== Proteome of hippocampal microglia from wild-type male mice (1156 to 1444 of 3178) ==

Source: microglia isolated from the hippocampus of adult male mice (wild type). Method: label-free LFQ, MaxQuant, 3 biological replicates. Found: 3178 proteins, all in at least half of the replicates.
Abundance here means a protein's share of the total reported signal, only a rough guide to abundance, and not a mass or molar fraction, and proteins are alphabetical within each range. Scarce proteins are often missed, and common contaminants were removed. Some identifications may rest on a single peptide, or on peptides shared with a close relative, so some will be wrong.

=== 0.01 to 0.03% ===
Abcb1a/Abcb1b; Acsl1; Aimp1; Akr7a2; Aldh4a1; Aldh5a1; Ap3b1; Ap3d1; Apip; Arhgap45; Arsg.
Atl3; Atp1a3; Atp5mf; Atp6v0a1; Baz1b; Bcas2; Bub3; Cab39; Capn2; Cbln1; Cbr3.
Cbx5; Ccar2; Ccdc93; Cfl2; Chdh; Clasp2; Cltb; Cnpy3; Commd10; Copg1; Copz1.
Cox6c; Crk; Cryzl1; Csf1r; Csrp1; Dcxr; Ddx23; Dlg1; Eci2; Ehd2; Eif3j1/Eif3j2.
Eif3m; Eif4e; Eif4g1; Endod1; FAM120A; Fcho2; Fcrl2; Fkbp1a; Fmnl1; Fxr1; Galk2.
Ganc; Gar1; Gart; Gatd1; Gba1; Gbe1; Gcn1; Get3; Glrx; Gltp; Gnao1.
Golga2; Gpd1; Gpd1l; Gps1; Gsdmd; Gstm2; Gsto1; Hck; Hmga1; Hnrnpdl; Hnrnph3.
Hook3; Hsd17b12; Hspa1a/Hspa1b; Hspa2; Hsph1; Itpr1; Lama5; Lamtor1; Lamtor2; Lbr; Lman2.
Lsm7; Macrod1; Magoh/Magohb; Man2b2; Map1b; Mapre2; Mcee; Mcfd2; Mdp1; Me3; Metap2.
Mpst; Mta2; Mtarc2; Mybbp1a; Mylk; Myo7a; Naaa; Ndufa2; Ndufb11; Ndufb7; Ndufs4.
Ndufs6; Nherf2; Nme3; Nop56; Nqo1; Nrdc; Nt5c; Nt5c2; Nucb2; Nup133; Nup160.
Nup205; Nup210; Nup62; Nup98; Pabpn1; Papss1; Pdxk; Pfdn5; Pfkm; Pfn2; Pgls.
Phpt1; Pitrm1; Plcb3; Pon2; Ppm1g; Ppp1r12a; Ppp3r1; Ppp5c; Prkaca; Prkcb; Psmd9.
Ptma; Ptprc; Purb; QNG1; Rab10; Rab18; Rab1b; Rab4b; Rae1; Rangap1; Rbbp4.
Rpl15; Rpl17; Rprd1b; Rps11; Rps17; Rps18; Rps20; Rps21; Rps6; Rps7; Ruvbl1.
Ruvbl2; Sar1b; Sarnp; Sbds; Septin9; Serpinb9; Sf3b6; Sfxn3; Sgta; Sh3bgrl; Sh3bp1.
Skic8; Slc25a11; Slc25a13; Smarca4; Smarcd2; Smpd1; Snrnp40; Snrpf; Sntb1; Sntb2; Snx6.
Sorbs2; Specc1; Srp68; Srrt; Ssr4; Stat1; Swap70; Syt1; Tars1; Tbca; Thop1.
Tial1; Timm9; Tiprl; Tmed2; Tmed4; Tns1; Tomm34; Tomm70; Tor1aip1; Tpd52; Tpp2.
Tpt1; Trap1; Tsnax; U2surp; Ube2k; Ufl1; Umps; Uqcr10; Usp9x; Vat1; Vbp1.
Vps26b; Vps4b; Wasf2; Xrn2; Ykt6.

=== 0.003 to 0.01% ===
Acyp1; Anxa1; Ap3m1; Arhgap25; Atp2b1; Cgnl1; Clic4; Cmtr1; Commd8; Cpsf7; Creg1; Crip2.
Cul3; Cyb5b; Cyth4; Dock10; Dync1li1; Evl; Ftl1; G3bp2; Gja1; Hnmt; Hsdl2; Ide.
Ighg/Ighg2a; Il16; Mccc1; Mogs; Mtdh; Ndufa6; Niban2; Nme1; Npepl1; P4ha1; Pds5b; Ppp1r21.
Prpf31; Psmb7; Rab5a; Rmdn1; Rnps1; Rpl8; S100a11; Sar1a; Sash3; Sdf2l1; Septin11; Sf3a2.
Sh3kbp1; Slc1a3; Smap2; Snap91; Snrpc; Stxbp3; Tfg; Thyn1; Tm9sf2; Tom1; Ttll12; Txn2.
Ube2d2/Ube2d3; Ube2m; Vps26c; Xpnpep1.